Putative heat shock protein (V5HFF9), Ixodes ricinus

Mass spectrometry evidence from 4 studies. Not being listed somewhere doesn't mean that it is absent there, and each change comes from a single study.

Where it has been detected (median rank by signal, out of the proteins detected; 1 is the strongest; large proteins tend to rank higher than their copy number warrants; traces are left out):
• midgut	no. 180 of 810 (4 studies, 130 to 500)

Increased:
• 4 days after detachment vs unfed [midgut of adult female Ixodes ricinus ticks]: 7.6× (n=3)
• 6 days after detachment vs unfed [midgut of adult female Ixodes ricinus ticks]: 7.8× (n=3)
• 11 days after detachment vs unfed [midgut of adult female Ixodes ricinus ticks]: 9.9× (n=3)

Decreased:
• 1 day of feeding vs unfed [midgut of adult female Ixodes ricinus ticks]: 4.9× (n=3)